Phosphodimethylethanolamine

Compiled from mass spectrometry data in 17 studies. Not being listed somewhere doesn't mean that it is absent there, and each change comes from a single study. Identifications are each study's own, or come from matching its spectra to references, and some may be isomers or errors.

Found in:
- larva (Danio rerio) | 2 studies
- fibroblasts (Homo sapiens) | 1 study
- HOG cells (Homo sapiens) | 1 study
- neutrophils (Homo sapiens) | 1 study
- blood plasma (Homo sapiens) | 1 study
- red blood cells (Homo sapiens) | 1 study
- red blood cells (Homo sapiens with Babesia divergens) | 1 study
- glioma stem cells (Homo sapiens) | 1 study
- skeletal muscle (Mus musculus) | 1 study
- soft tissue sarcoma (Mus musculus) | 1 study
- colon (Mus musculus) | 1 study
- lung (Mus musculus) | 1 study
- skeletal muscle (tibialis anterior) (Mus musculus) | 1 study
- liver (Mus musculus) | 1 study
- bone marrow-derived macrophages (Mus musculus) | 1 study
- CD8+ T cells (Mus musculus) | 1 study
- adult female worms (Schistosoma mansoni) | 1 study
- cultured cells (Trypanosoma brucei brucei) | 1 study

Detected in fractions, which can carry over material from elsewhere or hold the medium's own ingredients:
- erythrocyte culture medium, culture medium (Homo sapiens) | 1 study
- erythrocyte culture medium, culture medium (Homo sapiens with Babesia divergens) | 1 study
- brain, tissue homogenate supernatant (Mus musculus with Staphylococcus aureus) | 1 study
- galea, tissue homogenate supernatant (Mus musculus with Staphylococcus aureus) | 1 study

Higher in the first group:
- JX06 vs no JX06, both LPS-primed and ATP-stimulated — bone marrow-derived macrophages from mice, cultured with L929-conditioned medium — 1.8x (n=4)
- CID661578 (10 µM, 24 h) vs DMSO — whole 5 dpf zebrafish larvae (pools of 10) — 1.6x (n=6)
- day 14 vs day 3 post-infection — periprosthetic tissue homogenate supernatant from C57BL/6J mice with S. aureus prosthetic joint infection — 5.3x (n=5)

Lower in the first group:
- LPS priming and ATP stimulation vs untreated — bone marrow-derived macrophages from mice, cultured with L929-conditioned medium — 4.2x (n=4)
- G6pd knockout vs G6pd control — activated splenic naive CD8+ T cells from male C57BL/6J mice, cultured with anti-CD3, anti-CD28 and IL-2 for 24 h — 25x (n=3)
- Pgd knockout vs Pgd flox/flox control — activated splenic CD8+ T cells from mice, cultured 24 h with anti-CD3, anti-CD28 and IL-2 — 2.5x (n=3)
- 5 days low serum vs standard culture, patient fibroblasts — cultured human fibroblasts from patients — 4.4x (n=7)
- 5 days low serum vs standard culture, control fibroblasts — cultured human fibroblasts from patients — 5.6x (n=7)
- IDH1 R132H vs empty vector, both with DMSO — human HOG oligodendroglioma cells expressing IDH1 R132H vs human HOG oligodendroglioma cells expressing empty vector — 3x (n=8)
- ndufs2-/- vs wild type — whole 7-day-old zebrafish larvae — 3.9x (n=3)

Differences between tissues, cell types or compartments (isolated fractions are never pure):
- galea vs brain, day 3 post-infection — Mus musculus tissue homogenate supernatant — 7.3x lower (n=5)